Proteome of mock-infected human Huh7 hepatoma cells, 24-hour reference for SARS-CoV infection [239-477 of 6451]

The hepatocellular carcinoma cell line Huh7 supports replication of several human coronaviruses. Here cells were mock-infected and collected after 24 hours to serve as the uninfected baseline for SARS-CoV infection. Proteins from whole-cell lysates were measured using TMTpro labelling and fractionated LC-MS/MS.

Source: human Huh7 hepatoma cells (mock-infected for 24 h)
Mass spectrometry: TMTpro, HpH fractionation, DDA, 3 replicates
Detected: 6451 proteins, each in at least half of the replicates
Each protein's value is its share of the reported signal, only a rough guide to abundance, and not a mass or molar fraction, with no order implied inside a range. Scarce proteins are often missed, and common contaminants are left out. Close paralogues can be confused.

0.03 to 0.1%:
A1CF APOBEC1 complementation factor
ACACA Acetyl-CoA carboxylase 1
ACADVL Very long-chain specific acyl-CoA dehydrogenase, mitochondrial
ACAT1 Acetyl-CoA acetyltransferase, mitochondrial
ACIN1 Apoptotic chromatin condensation inducer in the nucleus
ACO2 Aconitate hydratase, mitochondrial
ACTN1 Alpha-actinin-1
AFG3L2 Mitochondrial inner membrane m-AAA protease component AFG3L2
AGPS Alkyldihydroxyacetonephosphate synthase, peroxisomal
ALDH2 Aldehyde dehydrogenase, mitochondrial
ALDH4A1 Delta-1-pyrroline-5-carboxylate dehydrogenase, mitochondrial
ALDH6A1 Methylmalonate-semialdehyde/malonate-semialdehyde dehydrogenase [acylating], mitochondrial
ALDH7A1 Alpha-aminoadipic semialdehyde dehydrogenase
ANXA4 Annexin A4
ANXA5 Annexin A5
ARCN1 Coatomer subunit delta
ARHGAP5 Rho GTPase-activating protein 5
ASL Argininosuccinate lyase
ATIC Bifunctional purine biosynthesis protein ATIC
ATL3 Atlastin-3
ATP2A2 Sarcoplasmic/endoplasmic reticulum calcium ATPase 2
ATP5F1C ATP synthase F(1) complex subunit gamma, mitochondrial
ATP5PO ATP synthase peripheral stalk subunit OSCP, mitochondrial
ATXN2L Ataxin-2-like protein
BCAP31 B-cell receptor-associated protein 31
BCLAF1 Bcl-2-associated transcription factor 1
BSG Basigin
BZW1 eIF5-mimic protein 2
CACYBP Calcyclin-binding protein
CAT Catalase
CCAR2 Cell cycle and apoptosis regulator protein 2
CCT6A T-complex protein 1 subunit zeta
CFL1 Cofilin-1
CGN Cingulin
CHD4 Chromodomain-helicase-DNA-binding protein 4
CKAP5 Cytoskeleton-associated protein 5
COPB1 Coatomer subunit beta
COPB2 Coatomer subunit beta'
COPG1 Coatomer subunit gamma-1
CORO1C Coronin-1C
CPD Carboxypeptidase D
CSDE1 Cold shock domain-containing protein E1
CSE1L Exportin-2
CTNNB1 Catenin beta-1
CTTN Src substrate cortactin
CUL2 Cullin-2
CYCS Cytochrome c
DARS1 Aspartate--tRNA ligase, cytoplasmic
DBN1 Drebrin
DDX17 Probable ATP-dependent RNA helicase DDX17
DDX5 Probable ATP-dependent RNA helicase DDX5
DHCR24 Delta(24)-sterol reductase
DHX30 ATP-dependent RNA helicase DHX30
DIAPH1 Protein diaphanous homolog 1
DPP3 Dipeptidyl peptidase 3
ECH1 Delta(3,5)-Delta(2,4)-dienoyl-CoA isomerase, mitochondrial
EEF1B2 Elongation factor 1-beta
EIF3B Eukaryotic translation initiation factor 3 subunit B
EIF3C Eukaryotic translation initiation factor 3 subunit C
EIF3L Eukaryotic translation initiation factor 3 subunit L
EIF4A3 Eukaryotic initiation factor 4A-III
EIF4B Eukaryotic translation initiation factor 4B
EPB41L2 Band 4.1-like protein 2
ESYT1 Extended synaptotagmin-1
ETFA Electron transfer flavoprotein subunit alpha, mitochondrial
FADS2 Acyl-CoA 6-desaturase
FBL rRNA 2'-O-methyltransferase fibrillarin
FN1 Fibronectin
FUBP1 Far upstream element-binding protein 1
FUS RNA-binding protein FUS
GARS1 Glycine--tRNA ligase
GDI2 Rab GDP dissociation inhibitor beta
GLUD1 Glutamate dehydrogenase 1, mitochondrial
GOLGA4 Golgin subfamily A member 4
GOT1 Aspartate aminotransferase, cytoplasmic
GPC3 Glypican-3
GRPEL1 GrpE protein homolog 1, mitochondrial
GSTO1 Glutathione S-transferase omega-1
H3-7 Histone H3-7
HADHB Trifunctional enzyme subunit beta, mitochondrial
HCFC1 Host cell factor 1
HDGF Hepatoma-derived growth factor
HINT1 Adenosine 5'-monophosphoramidase HINT1
HMGB2 High mobility group protein B2
HMGCS1 Hydroxymethylglutaryl-CoA synthase, cytoplasmic
HNRNPA0 Heterogeneous nuclear ribonucleoprotein A0
HNRNPA1 Heterogeneous nuclear ribonucleoprotein A1
HNRNPR Heterogeneous nuclear ribonucleoprotein R
HNRNPUL2 Heterogeneous nuclear ribonucleoprotein U-like protein 2
HSD17B11 Estradiol 17-beta-dehydrogenase 11
HSPA1A Heat shock 70 kDa protein 1A
HSPH1 Heat shock protein 105 kDa
HUWE1 E3 ubiquitin-protein ligase HUWE1
IMPDH2 Inosine-5'-monophosphate dehydrogenase 2
IQGAP1 Ras GTPase-activating-like protein IQGAP1
IQGAP2 Ras GTPase-activating-like protein IQGAP2
ITGB1 Integrin beta-1
KARS1 Lysine--tRNA ligase
KHDRBS1 KH domain-containing, RNA-binding, signal transduction-associated protein 1
KHSRP Far upstream element-binding protein 2
KIF5B Kinesin-1 heavy chain
LAMB1 Laminin subunit beta-1
LAP3 Cytosol aminopeptidase
LARS1 Leucine--tRNA ligase, cytoplasmic
LBR Delta(14)-sterol reductase LBR
LETM1 Mitochondrial proton/calcium exchanger protein
LGALS3 Galectin-3
LMO7 LIM domain only protein 7
LRP1 Prolow-density lipoprotein receptor-related protein 1
LRRC59 Leucine-rich repeat-containing protein 59
MACF1 Microtubule-actin cross-linking factor 1, isoforms 1/2/3/4/5
MAGOH Protein mago nashi homolog
MARCKS Myristoylated alanine-rich C-kinase substrate
MARS1 Methionine--tRNA ligase, cytoplasmic
MCM2 DNA replication licensing factor MCM2
MCM5 DNA replication licensing factor MCM5
MCM7 DNA replication licensing factor MCM7
MDH1 Malate dehydrogenase, cytoplasmic
MOV10 Helicase MOV-10
MTHFD1 C-1-tetrahydrofolate synthase, cytoplasmic
MYBBP1A Myb-binding protein 1A
MYO18A Unconventional myosin-XVIIIa
NNT NAD(P) transhydrogenase, mitochondrial
NOLC1 Nucleolar and coiled-body phosphoprotein 1
NOP56 Nucleolar protein 56
NPEPPS Puromycin-sensitive aminopeptidase
NSF Vesicle-fusing ATPase
NSFL1C NSFL1 cofactor p47
NUDC Nuclear migration protein nudC
NUMA1 Nuclear mitotic apparatus protein 1
NUP205 Nuclear pore complex protein Nup205
NUP210 Nuclear pore membrane glycoprotein 210
NUP93 Nuclear pore complex protein Nup93
P4HA1 Prolyl 4-hydroxylase subunit alpha-1
PABPC4 Polyadenylate-binding protein 4
PAICS Bifunctional phosphoribosylaminoimidazole carboxylase/phosphoribosylaminoimidazole succinocarboxamide synthetase
PARK7 Parkinson disease protein 7
PCNA Proliferating cell nuclear antigen
PDHA1 Pyruvate dehydrogenase E1 component subunit alpha, somatic form, mitochondrial
PDIA6 Protein disulfide-isomerase A6
PEBP1 Phosphatidylethanolamine-binding protein 1
PGD 6-phosphogluconate dehydrogenase, decarboxylating
PGM1 Phosphoglucomutase-1
PHB1 Prohibitin 1
PHGDH D-3-phosphoglycerate dehydrogenase
PLIN2 Perilipin-2
PLOD2 Procollagen-lysine,2-oxoglutarate 5-dioxygenase 2
PLS3 Plastin-3
PPA1 Inorganic pyrophosphatase
PRDX4 Peroxiredoxin-4
PRDX6 Peroxiredoxin-6
PRMT1 Protein arginine N-methyltransferase 1
PRPF19 Pre-mRNA-processing factor 19
PRPF40A Pre-mRNA-processing factor 40 homolog A
PRPF6 Pre-mRNA-processing factor 6
PSAT1 Phosphoserine aminotransferase
PSMA1 Proteasome subunit alpha type-1
PSMA3 Proteasome subunit alpha type-3
PSMC3 26S proteasome regulatory subunit 6A
PSMC4 26S proteasome regulatory subunit 6B
PSMD1 26S proteasome non-ATPase regulatory subunit 1
PSMD3 26S proteasome non-ATPase regulatory subunit 3
PTMS Parathymosin
PUF60 Poly(U)-binding-splicing factor PUF60
RAB7A Ras-related protein Rab-7a
RACK1 Small ribosomal subunit protein RACK1
RAN GTP-binding nuclear protein Ran
RARS1 Arginine--tRNA ligase, cytoplasmic
RBM14 RNA-binding protein 14
RDX Radixin
RPL18A Large ribosomal subunit protein eL20
RPL19 Large ribosomal subunit protein eL19
RPL27 Large ribosomal subunit protein eL27
RPL30 Large ribosomal subunit protein eL30
RPL32 Large ribosomal subunit protein eL32
RPL35A Large ribosomal subunit protein eL33
RPL8 Large ribosomal subunit protein uL2
RPLP0 Large ribosomal subunit protein uL10
RPN2 Dolichyl-diphosphooligosaccharide--protein glycosyltransferase subunit 2
RPS11 Small ribosomal subunit protein uS17
RPS17 Small ribosomal subunit protein eS17
RPS18 Small ribosomal subunit protein uS13
RPS25 Small ribosomal subunit protein eS25
RPS27 Small ribosomal subunit protein eS27
RPS6 Small ribosomal subunit protein eS6
RPS6KA3 Ribosomal protein S6 kinase alpha-3
RPS8 Small ribosomal subunit protein eS8
RPSA Small ribosomal subunit protein uS2
RRP12 RRP12-like protein
RSL1D1 Ribosomal L1 domain-containing protein 1
RUVBL2 RuvB-like 2
SACM1L Phosphatidylinositol-3-phosphatase SAC1
SAE1 SUMO-activating enzyme subunit 1
SARNP SAP domain-containing ribonucleoprotein
SCFD1 Sec1 family domain-containing protein 1
SDHA Succinate dehydrogenase [ubiquinone] flavoprotein subunit, mitochondrial
SEC31A Protein transport protein Sec31A
SEPTIN2 Septin-2
SERPINH1 Serpin H1
SET Protein SET
SF3A1 Splicing factor 3A subunit 1
SLC25A13 Electrogenic aspartate/glutamate antiporter SLC25A13, mitochondrial
SMC2 Structural maintenance of chromosomes protein 2
SMCHD1 Structural maintenance of chromosomes flexible hinge domain-containing protein 1
SRP14 Signal recognition particle 14 kDa protein
SRRT Serrate RNA effector molecule homolog
SRSF1 Serine/arginine-rich splicing factor 1
SRSF3 Serine/arginine-rich splicing factor 3
SRSF9 Serine/arginine-rich splicing factor 9
ST13 Hsc70-interacting protein
STMN1 Stathmin
STRAP Serine-threonine kinase receptor-associated protein
SUPT16H FACT complex subunit SPT16
SUPT6H Transcription elongation factor SPT6
SYNCRIP Heterogeneous nuclear ribonucleoprotein Q
TCOF1 Treacle protein
THRAP3 Thyroid hormone receptor-associated protein 3
TJP1 Tight junction protein 1
TJP2 Tight junction protein 2
TMPO Lamina-associated polypeptide 2, isoform alpha
TOMM70 Mitochondrial import receptor subunit TOM70
TOP2B DNA topoisomerase 2-beta
TPM4 Tropomyosin alpha-4 chain
TPT1 Translationally-controlled tumor protein
TRAP1 Heat shock protein 75 kDa, mitochondrial
UCHL1 Ubiquitin carboxyl-terminal hydrolase isozyme L1
UGDH UDP-glucose 6-dehydrogenase
UQCRC2 Cytochrome b-c1 complex subunit 2, mitochondrial
USO1 General vesicular transport factor p115
UTRN Utrophin
VAPA Vesicle-associated membrane protein-associated protein A
VCL Vinculin
VDAC3 Non-selective voltage-gated ion channel VDAC3
XPO1 Exportin-1
XRN2 5'-3' exoribonuclease 2
YARS1 Tyrosine--tRNA ligase, cytoplasmic
YWHAQ 14-3-3 protein theta
YWHAZ 14-3-3 protein zeta/delta
ZMPSTE24 CAAX prenyl protease 1 homolog